Title: GTPase-activating protein GYP6 (GYP6), Saccharomyces cerevisiae [P32806]

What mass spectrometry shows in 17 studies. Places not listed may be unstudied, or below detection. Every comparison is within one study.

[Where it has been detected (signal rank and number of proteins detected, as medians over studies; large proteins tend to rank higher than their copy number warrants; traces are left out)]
* cultured cells	no. 1900 of 3900 (15 studies, middle half 1600 to 2400)

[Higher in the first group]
* UPF3 deletion vs wild type, in Saccharomyces cerevisiae cells: 1.9-fold (n=4)

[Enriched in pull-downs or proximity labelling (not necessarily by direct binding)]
* UV-crosslinked photoreactive cholesterol pull-down vs non-crosslinked control, in cytosol fraction of Saccharomyces cerevisiae enriched for sterol-binding proteins, captured with photoreactive clickable cholesterol: 2.6-fold (n=4)

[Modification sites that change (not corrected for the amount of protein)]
* T110 phosphorylation (P32806): 8 days of starvation vs exponential growth, both untreated, in Saccharomyces cerevisiae cells grown in SD medium: quantified only in day 8 untreated (n=3)